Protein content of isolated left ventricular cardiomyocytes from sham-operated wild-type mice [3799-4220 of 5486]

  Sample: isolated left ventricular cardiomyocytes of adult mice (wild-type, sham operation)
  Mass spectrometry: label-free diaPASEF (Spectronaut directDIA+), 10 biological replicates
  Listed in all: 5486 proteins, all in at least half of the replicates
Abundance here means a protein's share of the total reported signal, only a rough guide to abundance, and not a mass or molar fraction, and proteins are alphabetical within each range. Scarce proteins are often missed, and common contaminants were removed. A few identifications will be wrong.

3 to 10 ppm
  2310002L09Rik, RIKEN cDNA 2310002L09 gene
  4931406C07Rik, Ester hydrolase C11orf54 homolog
  Abca8b, ABC-type organic anion transporter ABCA8B
  Abhd18, Protein ABHD18
  Abhd6, Monoacylglycerol lipase ABHD6
  Abr, Active breakpoint cluster region-related protein
  Acad10, Acyl-CoA dehydrogenase family member 10
  Acat2, Acetyl-CoA acetyltransferase, cytosolic
  Acsl3, Fatty acid CoA ligase Acsl3
  Acsm5, Acyl-coenzyme A synthetase ACSM5, mitochondrial
  Acss3, Acyl-CoA synthetase short-chain family member 3, mitochondrial
  Actr3b, Actin-related protein 3B
  Adam9, Disintegrin and metalloproteinase domain-containing protein 9
  Adprs, ADP-ribosylhydrolase ARH3
  Afap1l1, Actin filament-associated protein 1-like 1
  Agfg1, Arf-GAP domain and FG repeat-containing protein 1
  Aida, Axin interactor, dorsalization-associated protein
  Akap5, A-kinase anchor protein 5
  Akr1c14, 3-alpha-hydroxysteroid dehydrogenase type 1
  Aldh1a2, Retinal dehydrogenase 2
  Alg2, Alpha-1,3/1,6-mannosyltransferase ALG2
  Alpk3, Alpha-protein kinase 3
  Anapc2, Anaphase-promoting complex subunit 2
  Ankmy2, Ankyrin repeat and MYND domain-containing protein 2
  Ankrd13a, Ankyrin repeat domain-containing protein 13A
  Arfgap1, ADP-ribosylation factor GTPase-activating protein 1
  Arhgap18, Rho GTPase-activating protein 18
  Arhgef1, Rho guanine nucleotide exchange factor (GEF) 1
  Arih1, E3 ubiquitin-protein ligase ARIH1
  Arrb1, Beta-arrestin-1
  Atg16l1, Autophagy-related protein 16-1
  Atg9a, Autophagy-related protein 9A
  Atp2c1, Calcium-transporting ATPase type 2C member 1
  Atp6ap1, V-type proton ATPase subunit S1
  Atp6v1g1, V-type proton ATPase subunit G 1
  Atxn10, Ataxin-10
  Atxn2l, Ataxin-2-like protein
  Babam1, BRISC and BRCA1-A complex member 1
  Bicd2, Protein bicaudal D homolog 2
  Bloc1s1, Biogenesis of lysosome-related organelles complex 1 subunit 1
  Bnip3, BCL2/adenovirus E1B 19 kDa protein-interacting protein 3
  Bnip3l, BCL2/adenovirus E1B 19 kDa protein-interacting protein 3-like
  Bola2, BolA-like protein 2
  Borcs8, BLOC-1-related complex subunit 8
  Bysl, Bystin
  Calcrl, Calcitonin gene-related peptide type 1 receptor
  Camlg, Guided entry of tail-anchored proteins factor CAMLG
  Cars1, Cysteine--tRNA ligase, cytoplasmic
  Casp3, Caspase-3
  Ccdc22, Coiled-coil domain-containing protein 22
  Ccdc25, Coiled-coil domain-containing protein 25
  Cd2ap, CD2-associated protein
  Cdc42ep1, Cdc42 effector protein 1
  Cdc5l, Cell division cycle 5-like protein
  Cdc73, Parafibromin
  Cdk5, Cyclin-dependent kinase 5
  Cert1, Ceramide transfer protein
  Chtop, Chromatin target of PRMT1 protein
  Cib1, Calcium and integrin-binding protein 1
  Clcn4, H(+)/Cl(-) exchange transporter 4
  Clec1a, C-type lectin domain family 1 member A
  Clip2, CAP-Gly domain-containing linker protein 2
  Cln5, Bis(monoacylglycero)phosphate synthase CLN5
  Cnksr1, Connector enhancer of kinase suppressor of Ras 1
  Cnn2, Calponin-2
  Cnn3, Calponin-3
  Cnpy4, Protein canopy homolog 4
  COA4, Cytochrome c oxidase assembly factor 4 homolog, mitochondrial
  Coa6, Cytochrome c oxidase assembly factor 6 homolog
  Cog4, Conserved oligomeric Golgi complex subunit 4
  Cog6, Conserved oligomeric Golgi complex subunit 6
  Cog7, Conserved oligomeric Golgi complex subunit 7
  Col12a1, Collagen alpha-1(XII) chain
  Commd5, COMM domain-containing protein 5
  Copz1, Coatomer subunit zeta-1
  Crybg3, Beta-gamma crystallin domain containing 3
  Csnk2a2, Casein kinase II subunit alpha'
  Ctnnbl1, Beta-catenin-like protein 1
  Cul7, Cullin-7
  Cyp2u1, Cytochrome P450 2U1
  Czib, CXXC motif containing zinc binding protein
  Dab2ip, Disabled homolog 2-interacting protein
  Dapk3, Death-associated protein kinase 3
  Dbnl, Drebrin-like protein
  Dcaf11, DDB1- and CUL4-associated factor 11
  Dctn6, Dynactin subunit 6
  Ddi2, Protein DDI1 homolog 2
  Ddx27, Probable ATP-dependent RNA helicase DDX27
  Ddx28, Probable ATP-dependent RNA helicase DDX28
  Ddx50, ATP-dependent RNA helicase DDX50
  Dhx36, ATP-dependent DNA/RNA helicase DHX36
  Diaph2, Protein diaphanous homolog 2
  Dimt1, Dimethyladenosine transferase
  Dmpk, Myotonin-protein kinase
  Dnaaf10, Dynein axonemal assembly factor 10
  Dnajb12, DnaJ homolog subfamily B member 12
  Dnajb2, DnaJ homolog subfamily B member 2
  Dnajb6, DnaJ homolog subfamily B member 6
  Dnajc1, DnaJ homolog subfamily C member 1
  Dnajc9, DnaJ homolog subfamily C member 9
  Dnmt1, DNA (cytosine-5)-methyltransferase 1
  Dock4, Dedicator of cytokinesis protein 4
  Dolpp1, Dolichyldiphosphatase 1
  Dr1, Protein Dr1
  Dym, Dymeclin
  Dynlt1, Dynein light chain Tctex-type 1
  Efemp1, EGF-containing fibulin-like extracellular matrix protein 1
  Egln1, Egl nine homolog 1
  Ehbp1, EH domain-binding protein 1
  Ehbp1l1, EH domain binding protein 1-like 1
  Eif1ax, Eukaryotic translation initiation factor 1A, X-chromosomal
  Eif2b4, Translation initiation factor eIF2B subunit delta
  Eif2b5, Translation initiation factor eIF2B subunit epsilon
  Eif4g3, Eukaryotic translation initiation factor 4 gamma 3
  Eif6, Eukaryotic translation initiation factor 6
  Elmo2, Engulfment and cell motility protein 2
  Emc8, ER membrane protein complex subunit 8
  Engase, Cytosolic endo-beta-N-acetylglucosaminidase
  Epdr1, Mammalian ependymin-related protein 1
  Epha2, Ephrin type-A receptor 2
  Ephb4, Ephrin type-B receptor 4
  Erbin, Erbin
  Esrra, Steroid hormone receptor ERR1
  Extl1, Exostosin-like 1
  Fadd, FAS-associated death domain protein
  Fam120c, Constitutive coactivator of PPAR-gamma-like protein 2
  Fhit, Bis(5'-adenosyl)-triphosphatase
  Fhl3, Four and a half LIM domains protein 3
  Fhod1, FH1/FH2 domain-containing protein 1
  Fkrp, Ribitol 5-phosphate transferase FKRP
  Fmod, Fibromodulin
  Fnbp1l, Formin-binding protein 1-like
  Focad, Focadhesin
  Fryl, FRY like transcription coactivator
  Gabarapl2, Gamma-aminobutyric acid receptor-associated protein-like 2
  Gatd1, Glutamine amidotransferase-like class 1 domain-containing protein 1
  Get4, Golgi to ER traffic protein 4 homolog
  Gfus, GDP-L-fucose synthase
  Gga1, ADP-ribosylation factor-binding protein GGA1
  Gm55359, Predicted gene, 55359
  Gnai1, Guanine nucleotide-binding protein G(i) subunit alpha-1
  Gnl1, Guanine nucleotide-binding protein-like 1
  Golga2, Golgi autoantigen, golgin subfamily a, 2
  Golga4, Golgin subfamily A member 4
  Golgb1, Golgi autoantigen, golgin subfamily b, macrogolgin 1
  Gopc, Golgi-associated PDZ and coiled-coil motif-containing protein
  Grcc10, Protein C10
  Grk2, Beta-adrenergic receptor kinase 1
  Gsdmd, Gasdermin-D
  Gss, Glutathione synthetase
  Gstt3, Glutathione S-transferase theta-3
  Gtf3c3, General transcription factor IIIC, polypeptide 3
  Gtpbp6, Putative GTP-binding protein 6
  Guk1, Guanylate kinase
  Hdgfl3, Hepatoma-derived growth factor-related protein 3
  Herc4, Probable E3 ubiquitin-protein ligase HERC4
  Higd2a, HIG1 domain family member 2A
  Hnmt, Histamine N-methyltransferase
  Hnrnpdl, Heterogeneous nuclear ribonucleoprotein D-like
  Hook3, Protein Hook homolog 3
  Hs1bp3, HCLS1-binding protein 3
  Iap, IgE-binding protein
  Ifi47, GTP-binding protein
  Ifit2, Ifit2 protein
  Ik, Protein Red
  Il16, Pro-interleukin-16
  Il6st, Interleukin-6 receptor subunit beta
  Impa2, Inositol monophosphatase 2
  Ipo9, Importin-9
  Itgb3, Integrin beta-3
  Itpr3, Inositol 1,4,5-trisphosphate-gated calcium channel ITPR3
  Ivns1abp, Influenza virus NS1A-binding protein homolog
  Kct2, Keratinocyte-associated transmembrane protein 2
  Kdr, Vascular endothelial growth factor receptor 2
  Kif13a, Kinesin family member 13A
  Kif13b, Kinesin family member 13B
  Kif1c, Kinesin-like protein KIF1C
  Klhl40, Kelch-like protein 40
  Krt19, Keratin, type I cytoskeletal 19
  Krt7, Keratin, type II cytoskeletal 7
  Lamtor5, Ragulator complex protein LAMTOR5
  Larp1, La-related protein 1
  Lemd3, Inner nuclear membrane protein Man1
  Lgals8, Galectin-8
  Lgalsl, Galectin-related protein
  Lig3, DNA ligase 3
  Lmod3, Leiomodin-3
  Lrrc2, Leucine-rich repeat-containing protein 2
  Lrrfip2, Leucine rich repeat (in FLII) interacting protein 2
  Lsm1, U6 snRNA-associated Sm-like protein LSm1
  Lsm12, Protein LSM12
  Mad2l1, Mitotic spindle assembly checkpoint protein MAD2A
  Man2b2, Epididymis-specific alpha-mannosidase
  Mapk14, Mitogen-activated protein kinase 14
  Mapk8, Mitogen-activated protein kinase 8
  Mapk8ip3, C-Jun-amino-terminal kinase-interacting protein 3
  Mboat7, Membrane-bound acylglycerophosphatidylinositol O-acyltransferase MBOAT7
  Mettl15, 12S rRNA N(4)-cytidine methyltransferase METTL15
  Mia2, MIA SH3 domain ER export factor 2
  Micu1, Calcium uptake protein 1, mitochondrial
  Mms19, MMS19 nucleotide excision repair protein homolog
  Mocs3, Adenylyltransferase and sulfurtransferase MOCS3
  Mospd2, Motile sperm domain-containing protein 2
  Mpp7, MAGUK p55 subfamily member 7
  Mri1, Methylthioribose-1-phosphate isomerase
  Mrpl54, Large ribosomal subunit protein mL54
  Msrb3, Peptide-methionine (R)-S-oxide reductase
  Mta1, Metastasis-associated protein MTA1
  Mthfsl, 5-formyltetrahydrofolate cyclo-ligase
  Myh15, Myosin, heavy chain 15
  Naa30, N-alpha-acetyltransferase 30
  Naa50, N-alpha-acetyltransferase 50
  Nagk, N-acetyl-D-glucosamine kinase
  Napepld, N-acyl-phosphatidylethanolamine-hydrolyzing phospholipase D
  Nck2, Cytoplasmic protein NCK2
  Nedd8, Ubiquitin-like protein NEDD8
  Neurl2, Neuralized E3 ubiquitin protein ligase 2
  Nfic, Nuclear factor 1 C-type
  Nipsnap1, Protein NipSnap homolog 1
  Nisch, Nischarin
  Noa1, Nitric oxide-associated protein 1
  Nop10, H/ACA ribonucleoprotein complex subunit 3
  Nostrin, Nostrin
  Nova2, RNA-binding protein Nova-2
  Nr3c1, Glucocorticoid receptor
  Nsdhl, Sterol-4-alpha-carboxylate 3-dehydrogenase, decarboxylating
  Nucb2, Nucleobindin-2
  Nudt18, 8-oxo-dGDP phosphatase NUDT18
  Nudt4, Diphosphoinositol polyphosphate phosphohydrolase 2
  Nudt5, ADP-sugar pyrophosphatase
  Nup107, Nuclear pore complex protein Nup107
  Nup133, Nuclear pore complex protein Nup133
  Nup37, Nucleoporin Nup37
  Nup43, Nucleoporin Nup43
  Nup54, Nuclear pore complex protein Nup54
  Nxf1, Nuclear RNA export factor 1
  Oas2, 2'-5'-oligoadenylate synthase 2
  Oga, Protein O-GlcNAcase
  Ogfr, Opioid growth factor receptor
  Optn, Optineurin
  Osbpl9, Oxysterol-binding protein-related protein 9
  Otud6b, Deubiquitinase OTUD6B
  P06330, Ig heavy chain V region AC38 205.12
  P2rx4, P2X purinoceptor 4
  Pacc1, Proton-activated chloride channel
  Pafah1b3, Platelet-activating factor acetylhydrolase IB subunit alpha1
  Papln, Papilin
  Parm1, Prostate androgen-regulated mucin-like protein 1 homolog
  Pbxip1, Pre-B-cell leukemia transcription factor-interacting protein 1
  Pcdh1, Protocadherin 1
  Pck1, Phosphoenolpyruvate carboxykinase, cytosolic [GTP]
  Pcmtd1, Protein-L-isoaspartate O-methyltransferase domain-containing protein 1
  Pde1c, Dual specificity calcium/calmodulin-dependent 3',5'-cyclic nucleotide phosphodiesterase 1C
  Pds5a, Sister chromatid cohesion protein PDS5 homolog A
  Pdxp, Chronophin
  Pef1, Peflin
  Pex12, Peroxisome assembly protein 12
  Pex13, Peroxisomal membrane protein PEX13
  Pfdn1, Prefoldin subunit 1
  Pfdn2, Prefoldin subunit 2
  Pfdn4, Prefoldin subunit 4
  Pfdn5, Prefoldin subunit 5
  Pggt1b, Geranylgeranyl transferase type-1 subunit beta
  Phf5a, PHD finger-like domain-containing protein 5A
  Phldb1, Pleckstrin homology-like domain family B member 1
  Pi16, Peptidase inhibitor 16
  Pip4k2c, Phosphatidylinositol 5-phosphate 4-kinase type-2 gamma
  Pitpnm2, Membrane-associated phosphatidylinositol transfer protein 2
  Pkn1, Serine/threonine-protein kinase N1
  Plaat3, Phospholipase A and acyltransferase 3
  Plcb1, 1-phosphatidylinositol 4,5-bisphosphate phosphodiesterase beta-1
  Plekha1, Pleckstrin homology domain-containing family A member 1
  Plekhf2, Pleckstrin homology domain-containing family F member 2
  Plin5, Perilipin-5
  Pnpla7, Patatin-like phospholipase domain-containing protein 7
  Polr2h, DNA-directed RNA polymerases I, II, and III subunit RPABC3
  Pomgnt1, Protein O-linked-mannose beta-1,2-N-acetylglucosaminyltransferase 1
  Ppat, Amidophosphoribosyltransferase
  Ppil1, Peptidyl-prolyl cis-trans isomerase-like 1
  Ppip5k1, Inositol hexakisphosphate and diphosphoinositol-pentakisphosphate kinase 1
  Ppp2r2d, Serine/threonine-protein phosphatase 2A 55 kDa regulatory subunit B delta isoform
  Ppp2r5d, Serine/threonine-protein phosphatase 2A 56 kDa regulatory subunit
  Ppp6r1, Serine/threonine-protein phosphatase 6 regulatory subunit 1
  Prepl, Prolyl endopeptidase-like
  Prkab1, 5'-AMP-activated protein kinase subunit beta-1
  Prkab2, 5'-AMP-activated protein kinase subunit beta-2
  Prkd3, Serine/threonine-protein kinase D3
  Prp4k, Serine/threonine-protein kinase PRP4 homolog
  Prpf4, U4/U6 small nuclear ribonucleoprotein Prp4
  Prrc1, Protein PRRC1
  Prune1, Exopolyphosphatase PRUNE1
  Ptbp3, Polypyrimidine tract binding protein 3
  Ptcd1, Pentatricopeptide repeat-containing protein 1, mitochondrial
  Pter, N-acetyltaurine hydrolase
  Ptpn3, Tyrosine-protein phosphatase non-receptor type 3
  Pum1, Pumilio homolog 1
  Pxdn, Peroxidasin homolog
  Pxk, PX domain-containing protein kinase-like protein
  Q9CRC3, UPF0235 protein C15orf40 homolog
  Rab23, Ras-related protein Rab-23
  Rab28, Ras-related protein Rab-28
  Rab3gap1, Rab3 GTPase-activating protein catalytic subunit
  Rabep1, Rab GTPase-binding effector protein 1
  Rabgap1, Rab GTPase-activating protein 1
  Rad23a, UV excision repair protein RAD23 homolog A
  Raf1, RAF proto-oncogene serine/threonine-protein kinase
  Ranbp3, Ran-binding protein 3
  Rangap1, Ran GTPase-activating protein 1
  Rap1gds1, Rap1 GTPase-GDP dissociation stimulator 1
  Rasa1, RAS p21 protein activator 1
  Rbmxl1, RNA binding motif protein, X-linked-like-1
  Rbp7, Retinoid-binding protein 7
  Rcn1, Reticulocalbin-1
  Reep6, Receptor expression-enhancing protein 6
  Rfk, Riboflavin kinase
  Rmdn3, Regulator of microtubule dynamics protein 3
  Rnaset2a/Rnaset2b, Ribonuclease T2-A
  Rpusd3, Mitochondrial mRNA pseudouridine synthase Rpusd3
  Rrm2b, Ribonucleoside-diphosphate reductase subunit M2 B
  Rrp9, U3 small nucleolar RNA-interacting protein 2
  Rusf1, RUS family member 1
  Rxra, Retinoic acid receptor RXR-alpha
  Sbf1, Myotubularin-related protein 5
  Scamp2, Secretory carrier-associated membrane protein 2
  Scpep1, Retinoid-inducible serine carboxypeptidase
  Scrn2, Secernin-2
  Scyl2, SCY1-like protein 2
  Sec24a, Protein transport protein Sec24A
  Selenos, Selenoprotein S
  Sf3a3, Splicing factor 3A subunit 3
  Sh3glb2, Endophilin-B2
  Shoc2, Leucine-rich repeat protein SHOC-2
  Sigirr, Single Ig IL-1-related receptor
  Skic2, Superkiller complex protein 2
  Skic3, Superkiller complex protein 3
  Slc16a10, Monocarboxylate transporter 10
  Slc20a2, Sodium-dependent phosphate transporter 2
  Slc25a44, Solute carrier family 25 member 44
  Slc30a1, Proton-coupled zinc antiporter SLC30A1
  Slc6a3, Sodium-dependent dopamine transporter
  Smad4, Mothers against decapentaplegic homolog 4
  Smad5, Mothers against decapentaplegic homolog 5
  Smarcb1, SWI/SNF-related matrix-associated actin-dependent regulator of chromatin subfamily B member 1
  Smim11, Small integral membrane protein 11
  Snf8, Vacuolar-sorting protein SNF8
  Snx14, Sorting nexin-14
  Snx18, Sorting nexin
  Son, Protein SON
  Sparc, SPARC
  Spart, Spartin
  Specc1l, Cytospin-A
  Srgap2, SLIT-ROBO Rho GTPase-activating protein 2
  Srpk3, SRSF protein kinase 3
  Stat2, Signal transducer and activator of transcription 2
  Stat6, Signal transducer and transcription activator 6
  Stmn1, Stathmin
  Strn4, Striatin-4
  Stx8, Syntaxin-8
  Styxl2, Serine/threonine/tyrosine-interacting-like protein 2
  Sumo1, Small ubiquitin-related modifier 1
  Syk, Tyrosine-protein kinase SYK
  Syn2, Synapsin-2
  Tacc1, Transforming acidic coiled-coil-containing protein 1
  Tanc1, Protein TANC1
  Taok1, Serine/threonine-protein kinase TAO1
  Taok3, Serine/threonine-protein kinase TAO3
  Tbc1d4, TBC1 domain family member 4
  Tcp11l2, T-complex protein 11-like protein 2
  Tead1, Transcriptional enhancer factor TEF-1
  Terf2, Telomeric repeat-binding factor 2
  Thbs4, Thrombospondin-4
  Thoc1, THO complex subunit 1
  Thoc3, THO complex subunit 3
  Tmem129, E3 ubiquitin-protein ligase TM129
  Tnks1bp1, 182 kDa tankyrase-1-binding protein
  Tor1aip2, Torsin-1A-interacting protein 2
  Trex1, Three-prime repair exonuclease 1
  Trio, Triple functional domain protein
  Trmt11, tRNA (guanine(10)-N(2))-methyltransferase TRMT11
  Trrap, Transformation/transcription domain-associated protein
  Tsc2, Tuberin
  Tsnax, Translin-associated protein X
  Tspan14, Tetraspanin-14
  Tuba1c, Tubulin alpha-1C chain
  Tubb1, Tubulin beta-1 chain
  Uaca, Uveal autoantigen with coiled-coil domains and ankyrin repeats
  Uba5, Ubiquitin-like modifier-activating enzyme 5
  Ubac1, Ubiquitin-associated domain-containing protein 1
  Ubap2l, Ubiquitin-associated protein 2-like
  Ube2d1, Ubiquitin-conjugating enzyme E2 D1
  Ube3c, Ubiquitin-protein ligase E3C
  Ube4a, Ubiquitin conjugation factor E4 A
  Ubfd1, Ubiquitin domain-containing protein UBFD1
  Ubl4a, Ubiquitin-like protein 4A
  Ublcp1, Ubiquitin-like domain-containing CTD phosphatase 1
  Ubr1, E3 ubiquitin-protein ligase UBR1
  Ubr3, E3 ubiquitin-protein ligase UBR3
  Uchl1, Ubiquitin carboxyl-terminal hydrolase isozyme L1
  Uchl5, Ubiquitin carboxyl-terminal hydrolase isozyme L5
  Uckl1, Uridine-cytidine kinase-like 1
  Ufsp2, Ufm1-specific protease 2
  Ulk1, Serine/threonine-protein kinase ULK1
  Urgcp, Up-regulator of cell proliferation
  Use1, Vesicle transport protein USE1
  Usp19, Ubiquitin carboxyl-terminal hydrolase 19
  Usp28, Ubiquitin carboxyl-terminal hydrolase 28
  Usp4, Ubiquitin carboxyl-terminal hydrolase 4
  Utp4, U3 small nucleolar RNA-associated protein 4 homolog
  Vamp3, Vesicle-associated membrane protein 3
  Vps39, Vam6/Vps39-like protein
  Vtn, Vitronectin
  Washc3, WASH complex subunit 3
  Wdr13, WD repeat-containing protein 13
  Wdr44, WD repeat-containing protein 44
  Wdr45b, WD repeat domain phosphoinositide-interacting protein 3
  Wipi2, WD repeat domain phosphoinositide-interacting protein 2
  Yipf6, Protein YIPF6
  Ypel5, Protein yippee-like 5
  Ythdc1, YTH domain-containing protein 1
  Zc3h15, Zinc finger CCCH domain-containing protein 15
  Zfand1, AN1-type zinc finger protein 1
  Znf768, Zinc finger protein 768